Glycine cleavage system P protein (LOC100777528), Glycine max [I1MXB2]

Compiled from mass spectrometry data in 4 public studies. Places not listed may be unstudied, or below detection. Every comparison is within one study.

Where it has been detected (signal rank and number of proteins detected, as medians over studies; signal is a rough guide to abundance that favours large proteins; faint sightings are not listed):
leaf [no. 110 of 1900 (3 studies, 12 to 560)]
leaf (Glycine max with Tetranychus urticae) [no. 130 of 840 (1 study)]
root [no. 430 of 5500 (1 study)]

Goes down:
Tetranychus urticae infestation (21 days) vs not infested — leaves of soybean plants (Glycine max) — 1.9x (n=3)